LPE 21:0

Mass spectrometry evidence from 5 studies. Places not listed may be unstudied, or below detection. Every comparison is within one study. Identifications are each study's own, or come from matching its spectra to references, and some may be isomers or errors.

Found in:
- basal ganglia (Mus musculus)  2 studies
- cerebellum (Mus musculus)  2 studies
- cerebral cortex (Mus musculus)  2 studies
- hippocampus (Mus musculus)  2 studies
- hypothalamus (Mus musculus)  2 studies
- medulla (Mus musculus)  2 studies
- midbrain (Mus musculus)  2 studies
- pons (Mus musculus)  2 studies
- thalamus (Mus musculus)  2 studies
- whole body (Haemonchus contortus)  1 study
- olfactory bulb (Mus musculus)  1 study
- distal colon (Rattus norvegicus)  1 study
- colon (Rattus norvegicus)  1 study
- intestinal neoplasm (Rattus norvegicus)  1 study